## Shootin-1 (SHTN1) in Macaca fascicularis [A0A2K5W164]

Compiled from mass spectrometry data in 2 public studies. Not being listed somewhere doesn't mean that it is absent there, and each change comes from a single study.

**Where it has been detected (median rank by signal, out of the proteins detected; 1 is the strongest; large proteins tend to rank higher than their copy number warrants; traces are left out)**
- spinal cord	no. 920 of 5200 (1 study)
- cerebral cortex	no. 1100 of 5300 (1 study)

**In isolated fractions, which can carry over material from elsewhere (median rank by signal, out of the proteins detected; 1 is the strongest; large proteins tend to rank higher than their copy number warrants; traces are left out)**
- cerebral cortex, synaptosomes	no. 1200 of 7900 (1 study)